**Stress-related protein (GLYMA_15G073200) in Glycine max [I1MEH8]**

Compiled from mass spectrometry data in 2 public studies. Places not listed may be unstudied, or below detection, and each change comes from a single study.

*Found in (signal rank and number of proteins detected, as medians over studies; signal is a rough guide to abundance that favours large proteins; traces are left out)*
leaf; rank 1700 of 7200 (1 study)
root; rank 3200 of 5500 (1 study)

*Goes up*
roots including hypocotyl of 4-day-old soybean seedlings, cultivar Enrei | flooding (2 days) vs non-flooded, in wild type | 4.2× (n=3)
roots including hypocotyl of 4-day-old soybean seedlings, flooding-tolerant mutant line | flooding (2 days) vs non-flooded, in mutant line | 5.7× (n=3)